== Alpha/beta-Hydrolases superfamily protein (At3g11620) in Arabidopsis thaliana ==

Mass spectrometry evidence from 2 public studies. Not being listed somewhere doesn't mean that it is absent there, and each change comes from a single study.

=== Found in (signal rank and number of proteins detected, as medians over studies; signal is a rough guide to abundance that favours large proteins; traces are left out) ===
- seed | no. 1900 of 7800 (1 study)

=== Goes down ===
- nitrogen starvation vs control with nitrogen — Arabidopsis thaliana Col-0 plants — quantified only in control (n=4)
- nitrogen starvation vs control with nitrogen, in atg5 knockout — Arabidopsis thaliana plants — quantified only in atg5 control (n=4)